# rpmB, Large ribosomal subunit protein bL28 in Vibrio cholerae

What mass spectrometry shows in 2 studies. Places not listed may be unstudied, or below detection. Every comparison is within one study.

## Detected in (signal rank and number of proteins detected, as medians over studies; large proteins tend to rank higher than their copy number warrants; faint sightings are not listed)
cultured cells  rank 91 of 2200 (1 study)

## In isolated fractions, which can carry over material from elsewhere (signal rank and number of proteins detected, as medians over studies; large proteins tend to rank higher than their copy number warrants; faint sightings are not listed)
cultured cells, membranes  rank 360 of 1700 (1 study)

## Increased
Vibrio cholerae cells; luxO and hapR double knockout vs luxO knockout: 1.7× (n=4)

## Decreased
Vibrio cholerae cells; rpoN knockout vs wild type: 1.6× (n=4)
Vibrio cholerae cells; luxO knockout vs wild type: 1.6× (n=4)